**I79_010179 (Zinc finger CCCH domain-containing protein 15) in Cricetulus griseus**

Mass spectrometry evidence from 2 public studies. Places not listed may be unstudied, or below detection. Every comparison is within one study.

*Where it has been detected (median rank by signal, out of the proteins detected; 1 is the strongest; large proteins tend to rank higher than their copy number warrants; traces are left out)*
CHO-K1 cells — rank 2400 of 5000 (2 studies, 1900 to 2900)
CHO-K1GS cells — rank 2600 of 4700 (1 study)

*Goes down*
stationary phase (168 h) vs exponential growth phase (96 h), in non-antibody-producing CHO-K1GS cells grown in shake-flask culture: 1.8× (n=4)